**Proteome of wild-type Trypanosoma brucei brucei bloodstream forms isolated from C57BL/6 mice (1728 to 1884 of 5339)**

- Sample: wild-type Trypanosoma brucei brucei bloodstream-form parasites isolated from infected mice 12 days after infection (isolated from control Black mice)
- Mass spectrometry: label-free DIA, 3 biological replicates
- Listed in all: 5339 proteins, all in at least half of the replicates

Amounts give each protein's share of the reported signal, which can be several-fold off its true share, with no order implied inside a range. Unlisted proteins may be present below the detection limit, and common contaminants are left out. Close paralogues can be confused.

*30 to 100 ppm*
- Apoc4, Apolipoprotein C-IV [Q61268] from Mus musculus
- Gapdh, Glyceraldehyde-3-phosphate dehydrogenase [P16858] from Mus musculus
- H2-Q4, Histocompatibility 2, Q region locus 4 [Q8HWB2] from Mus musculus
- H4c1, Histone H4 [P62806] from Mus musculus
- Igkv4-63, Immunoglobulin kappa variable 4-63 [A0A075B5M1] from Mus musculus
- PBP1, PAB1-binding protein 1 [Q57UZ7] from Trypanosoma brucei
- Tb10.v4.0036, leucine carboxyl methyltransferase, putative from Trypanosoma brucei
- Tb11.v5.0264, Domain of unknown function (DUF4201), putative [Tb11.v5.0264.1-p1]
- Tb11.v5.0325, retrotransposon hot spot (RHS) protein, putative [Tb11.v5.0325.1-p1]
- Tb11.v5.0540, amino acid transporter 8, putative [Tb11.v5.0540.1-p1]
- Tb927.1.1400, Overproducer of inositol protein 10 homolog, putative from Trypanosoma brucei
- Tb927.1.1420, conserved protein, unknown function from Trypanosoma brucei
- Tb927.1.4740, FAM91 N-terminus/FAM91 C-terminus, putative from Trypanosoma brucei
- Tb927.1.750, Metal-binding domain-containing protein from Trypanosoma brucei
- Tb927.10.10340, structural maintenance of chromosome 2, putative [Tb927.10.10340:mRNA-p1]
- Tb927.10.11080, paraflagellar rod protein [Tb927.10.11080:mRNA-p1]
- Tb927.10.11250, Coiled-coil domain-containing protein 40 homolog [Tb927.10.11250:mRNA-p1]
- Tb927.10.12010, hypothetical protein, conserved [Tb927.10.12010:mRNA-p1]
- Tb927.10.1210, katanin, putative [Tb927.10.1210:mRNA-p1]
- Tb927.10.14360, U2 small nuclear ribonucleoprotein 40K [Tb927.10.14360:mRNA-p1]
- Tb927.10.14690, syntaxin, putative [Tb927.10.14690:mRNA-p1]
- Tb927.10.15280, Domain of Unknown Function (DUF1042), putative [Tb927.10.15280:mRNA-p1]
- Tb927.10.1730, RNA-editing substrate binding complex protein RESC17 [Tb927.10.1730:mRNA-p1]
- Tb927.10.1980, hypothetical protein, conserved [Tb927.10.1980:mRNA-p1]
- Tb927.10.2270, vacuolar protein sorting-associated protein 35, putative [Tb927.10.2270:mRNA-p1]
- Tb927.10.3310, Component of motile flagella 76b [Tb927.10.3310:mRNA-p1]
- Tb927.10.3950, hypothetical protein, conserved [Tb927.10.3950:mRNA-p1]
- Tb927.10.4850, hypothetical protein, conserved [Tb927.10.4850:mRNA-p1]
- Tb927.10.5010, Elongation factor G1, mitochondrial, putative [Tb927.10.5010:mRNA-p1]
- Tb927.10.5680, procyclin-associated gene 1 (PAG1) protein, putative [Tb927.10.5680:mRNA-p1]
- Tb927.10.6670, dynein light chain, putative [Tb927.10.6670:mRNA-p1]
- Tb927.10.6680, member of the NOL1/NOP2/sun family of proteins [Tb927.10.6680:mRNA-p1]
- Tb927.10.6820, hypothetical protein, conserved [Tb927.10.6820:mRNA-p1]
- Tb927.10.7190, D-tyrosyl-tRNA deacylase, putative [Tb927.10.7190:mRNA-p1]
- Tb927.10.7510, chromatin binding protein, putative [Tb927.10.7510:mRNA-p1]
- Tb927.10.8820, hook complex protein, conserved [Tb927.10.8820:mRNA-p1]
- Tb927.10.8830, Flagellum attachment zone protein 5 [Tb927.10.8830:mRNA-p1]
- Tb927.10.8850, A distinct subfamily of CDD/CDA-like deaminases, putative [Tb927.10.8850:mRNA-p1]
- Tb927.10.8910, Nucleoporin NUP181 [Tb927.10.8910:mRNA-p1]
- Tb927.10.9360, L-2-hydroxyglutarate dehydrogenase, mitochondrial, putative [Tb927.10.9360:mRNA-p1]
- Tb927.10.9780, ATP-dependent DEAD/H RNA helicase, putative [Tb927.10.9780:mRNA-p1]
- Tb927.10.9830, mitochondrial ATP synthase subunit ATPTB4 [Tb927.10.9830:mRNA-p1]
- Tb927.11.10260, Peroxin 3, putative [Tb927.11.10260:mRNA-p1]
- Tb927.11.10380, hypothetical protein, conserved [Tb927.11.10380:mRNA-p1]
- Tb927.11.12100, RNA-binding protein, putative [Tb927.11.12100:mRNA-p1]
- Tb927.11.12210, Domain of unknown function (DUF4586), putative [Tb927.11.12210:mRNA-p1]
- Tb927.11.12360, ankyrin repeat protein, putative [Tb927.11.12360:mRNA-p1]
- Tb927.11.12480, Kinetochore interacting phosphatase 7 [Tb927.11.12480:mRNA-p1]
- Tb927.11.12500, hypothetical protein, conserved [Tb927.11.12500:mRNA-p1]
- Tb927.11.1280, hypothetical protein, conserved [Tb927.11.1280:mRNA-p1]
- Tb927.11.13470, PPPDE putative peptidase domain containing protein, putative [Tb927.11.13470:mRNA-p1]
- Tb927.11.13820, PWWP domain-containing protein 1 [Tb927.11.13820:mRNA-p1]
- Tb927.11.13960, U6 snRNA-associated Sm-like protein LSm4p [Tb927.11.13960:mRNA-p1]
- Tb927.11.1410, class I transcription factor A, subunit 3 [Tb927.11.1410:mRNA-p1]
- Tb927.11.14610, procyclin-associated gene 4 (PAG4) protein, putative [Tb927.11.14610:mRNA-p1]
- Tb927.11.14730, Metalloprotease M41 FtsH, putative [Tb927.11.14730:mRNA-p1]
- Tb927.11.15800, Cytokinesis initiation factor 1 [Tb927.11.15800:mRNA-p1]
- Tb927.11.1620, hypothetical protein, conserved [Tb927.11.1620:mRNA-p1]
- Tb927.11.16770, glucosamine-6-phosphate isomerase, putative [Tb927.11.16770:mRNA-p1]
- Tb927.11.16880, leucine-rich repeat protein (LRRP), putative [Tb927.11.16880:mRNA-p1]
- Tb927.11.2370, mRNA export factor MEX67 [Tb927.11.2370:mRNA-p1]
- Tb927.11.2740, zinc finger protein, MYND-type, putative [Tb927.11.2740:mRNA-p1]
- Tb927.11.2790, Cilia- and flagella-associated protein 91, putative [Tb927.11.2790:mRNA-p1]
- Tb927.11.3350, phospholipid-transporting ATPase 1-like protein, putative [Tb927.11.3350:mRNA-p1]
- Tb927.11.3680, calmodulin, putative [Tb927.11.3680:mRNA-p1]
- Tb927.11.3710, coiled-coil domain-containing protein 173, putative [Tb927.11.3710:mRNA-p1]
- Tb927.11.3970, hypothetical protein, conserved [Tb927.11.3970:mRNA-p1]
- Tb927.11.4200, mannose-specific lectin, putative [Tb927.11.4200:mRNA-p1]
- Tb927.11.4330, hypothetical protein, conserved [Tb927.11.4330:mRNA-p1]
- Tb927.11.4950, hypothetical protein, conserved [Tb927.11.4950:mRNA-p1]
- Tb927.11.5370, hypothetical protein, conserved [Tb927.11.5370:mRNA-p1]
- Tb927.11.6250, mitochondrial ATP synthase subunit ATPTB3 [Tb927.11.6250:mRNA-p1]
- Tb927.11.6820, hypothetical protein, conserved [Tb927.11.6820:mRNA-p1]
- Tb927.11.7140, cell cycle sequence binding phosphoprotein (RBP33), putative [Tb927.11.7140:mRNA-p1]
- Tb927.11.7210, eukaryotic translation initiation factor 2-alpha kinase 1, putative [Tb927.11.7210:mRNA-p1]
- Tb927.11.7850, hypothetical protein, conserved [Tb927.11.7850:mRNA-p1]
- Tb927.11.810, hypothetical protein, conserved [Tb927.11.810:mRNA-p1]
- Tb927.11.9550, replication factor C, subunit 4, putative [Tb927.11.9550:mRNA-p1]
- Tb927.11.9980, 2-oxoglutarate dehydrogenase E1 component, putative [Tb927.11.9980:mRNA-p1]
- Tb927.2.3020, Component of motile flagella 76 [Tb927.2.3020:mRNA-p1]
- Tb927.2.3340, hypothetical protein [Tb927.2.3340:mRNA-p1]
- Tb927.2.4550, 2'-O-ribose RNA methyltransferase SPB1 homolog [Tb927.2.4550:mRNA-p1]
- Tb927.2.4780, hypothetical protein, conserved [Tb927.2.4780:mRNA-p1]
- Tb927.2.5760, Flagellar Member 8 [Tb927.2.5760:mRNA-p1]
- Tb927.3.1140, Surp module, putative [Tb927.3.1140:mRNA-p1]
- Tb927.3.1430, chaperone protein DnaJ, putative [Tb927.3.1430:mRNA-p1]
- Tb927.3.2950, ribonuclease inhibitor- like protein [Tb927.3.2950:mRNA-p1]
- Tb927.3.3030, phosphatidylcholine transfer protein, putative [Tb927.3.3030:mRNA-p1]
- Tb927.3.3220, RNA polymerase-associated protein CTR9, putative [Tb927.3.3220:mRNA-p1]
- Tb927.3.3300, Flagellum attachment zone protein 19 [Tb927.3.3300:mRNA-p1]
- Tb927.3.4850, enoyl-CoA hydratase, mitochondrial precursor, putative [Tb927.3.4850:mRNA-p1]
- Tb927.3.4970, hypothetical protein, conserved [Tb927.3.4970:mRNA-p1]
- Tb927.3.5370, hypothetical protein, conserved [Tb927.3.5370:mRNA-p1]
- Tb927.4.1660, mitochondrial carrier protein, putative [Tb927.4.1660:mRNA-p1]
- Tb927.4.1710, rhodanese-like domain containing protein, putative [Tb927.4.1710:mRNA-p1]
- Tb927.4.2300, hypothetical protein, conserved [Tb927.4.2300:mRNA-p1]
- Tb927.4.2840, microtubule inner protein MC11 [Tb927.4.2840:mRNA-p1]
- Tb927.4.3160, dihydroxyacetone phosphate acyltransferase, putative [Tb927.4.3160:mRNA-p1]
- Tb927.4.3400, hypothetical protein, conserved [Tb927.4.3400:mRNA-p1]
- Tb927.4.3620, serine threonine-protein phosphatase PP1, putative [Tb927.4.3620:mRNA-p1]
- Tb927.4.3660, hypothetical protein, conserved [Tb927.4.3660:mRNA-p1]
- Tb927.4.3840, nucleolar protein, putative [Tb927.4.3840:mRNA-p1]
- Tb927.4.4360, monoglyceride lipase, putative [Tb927.4.4360:mRNA-p1]
- Tb927.4.4580, hypothetical protein, conserved [Tb927.4.4580:mRNA-p1]
- Tb927.4.5030, protein phosphatase 1 [Tb927.4.5030:mRNA-p1]
- Tb927.4.5160, hypothetical protein, conserved [Tb927.4.5160:mRNA-p1]
- Tb927.4.730, Peptidase family C78, putative [Tb927.4.730:mRNA-p1]
- Tb927.5.2530, RNA cytidine acetyltransferase [Tb927.5.2530:mRNA-p1]
- Tb927.5.2750, Alpha/beta hydrolase family, putative [Tb927.5.2750:mRNA-p1]
- Tb927.5.3900, Galactose oxidase, central domain/Domain of unknown function (DUF4110), putative [Tb927.5.3900:mRNA-p1]
- Tb927.5.4150, hypothetical protein, conserved [Tb927.5.4150:mRNA-p1]
- Tb927.5.4350, Nudix hydrolase 2 [Tb927.5.4350:mRNA-p1]
- Tb927.6.1400, cyclophilin-type peptidyl-prolyl cis-trans isomerase, putative [Tb927.6.1400:mRNA-p1]
- Tb927.6.1460, cyclin 3 [Tb927.6.1460.1:mRNA-p1]
- Tb927.6.2880, kinetoplastid-specific kinesin, group 2 [Tb927.6.2880:mRNA-p1]
- Tb927.6.3130, queuine tRNA-ribosyltransferase, putative [Tb927.6.3130:mRNA-p1]
- Tb927.6.3870, RNA-binding protein, putative [Tb927.6.3870:mRNA-p1]
- Tb927.6.410, hypothetical protein, conserved [Tb927.6.410:mRNA-p1]
- Tb927.6.4410, S-adenosylmethionine decarboxylase proenzyme [P50244] from Trypanosoma brucei
- Tb927.6.4540, 3-hydroxy-3-methylglutaryl-CoA reductase, putative [Tb927.6.4540:mRNA-p1]
- Tb927.7.1100, hypothetical protein, conserved [Tb927.7.1100:mRNA-p1]
- Tb927.7.2970, ATP-dependent DEAD/H RNA helicase, putative [Tb927.7.2970:mRNA-p1]
- Tb927.7.3290, WD domain, G-beta repeat, putative [Tb927.7.3290:mRNA-p1]
- Tb927.7.4070, calpain-like cysteine peptidase, putative, cysteine peptidase, Clan CA, family C2, putative [Tb927.7.4070:mRNA-p1]
- Tb927.7.4440, NAD dependent epimerase/dehydratase family, putative [Tb927.7.4440:mRNA-p1]
- Tb927.7.5760, mRNA transport regulator MTR2, putative [Tb927.7.5760:mRNA-p1]
- Tb927.7.6460, Defective in exine formation 1 homolog, putative [Tb927.7.6460.2:mRNA-p1]
- Tb927.7.7140, Vta1 like, putative [Tb927.7.7140:mRNA-p1]
- Tb927.7.7500, thymine-7-hydroxylase, putative [Tb927.7.7500:mRNA-p1]
- Tb927.8.1290, SUMO-interacting motif-containing protein [Tb927.8.1290:mRNA-p1]
- Tb927.8.1810, serine peptidase, Clan S-, family S54, putative, rhomboid-like protein [Tb927.8.1810:mRNA-p1]
- Tb927.8.1860, pitrilysin-like metalloprotease [Tb927.8.1860:mRNA-p1]
- Tb927.8.2380, ABC transporter, putative [Tb927.8.2380:mRNA-p1]
- Tb927.8.2660, Galactose oxidase, central domain containing protein, putative [Tb927.8.2660:mRNA-p1]
- Tb927.8.3690, isocitrate dehydrogenase [Tb927.8.3690:mRNA-p1]
- Tb927.8.3880, hypothetical protein, conserved [Tb927.8.3880.1:mRNA-p1]
- Tb927.8.3930, Gryzun, putative trafficking through Golgi, putative [Tb927.8.3930:mRNA-p1]
- Tb927.8.3950, hypothetical protein, conserved [Tb927.8.3950:mRNA-p1]
- Tb927.8.4570, Zinc finger, C3HC4 type (RING finger), putative [Tb927.8.4570:mRNA-p1]
- Tb927.8.5080, fatty-acid amide hydrolase, putative [Tb927.8.5080:mRNA-p1]
- Tb927.8.5090, DNA-directed RNA polymerase I largest subunit [Tb927.8.5090:mRNA-p1]
- Tb927.8.5140, diacylglycerol kinase, putative [Tb927.8.5140:mRNA-p1]
- Tb927.8.5780, phosphatase of regenerating liver-type phosphatase, putative [Tb927.8.5780:mRNA-p1]
- Tb927.8.990, RNA-binding protein 33 (RNA-binding motif protein 33) [Tb927.8.990:mRNA-p1]
- Tb927.9.10570, predicted zinc finger protein [Tb927.9.10570:mRNA-p1]
- Tb927.9.12360, RNA-binding protein, putative [Tb927.9.12360:mRNA-p1]
- Tb927.9.12990, hypothetical protein, conserved [Tb927.9.12990:mRNA-p1]
- Tb927.9.15000, proteasome complex subunit Rpn13 ubiquitin receptor, putative [Tb927.9.15000:mRNA-p1]
- Tb927.9.3760, Nucleoporin GLE2 [Tb927.9.3760:mRNA-p1]
- Tb927.9.4420, Beat-regulation protein [Tb927.9.4420:mRNA-p1]
- Tb927.9.4960, hypothetical protein, conserved [Tb927.9.4960:mRNA-p1]
- Tb927.9.5410, microtubule inner protein MC14 [Tb927.9.5410:mRNA-p1]
- Tb927.9.6090, PTP1-interacting protein, 39 kDa [Tb927.9.6090:mRNA-p1]
- Tb927.9.6350, inositol-1(or 4)-monophosphatase, putative [Tb927.9.6350:mRNA-p1]
- Tb927.9.6460, hypothetical protein, conserved [Tb927.9.6460:mRNA-p1]
- Tb927.9.6530, hypothetical protein [Tb927.9.6530:mRNA-p1]
- Tb927.9.7650, ADP-ribosylation factor, putative [Tb927.9.7650:mRNA-p1]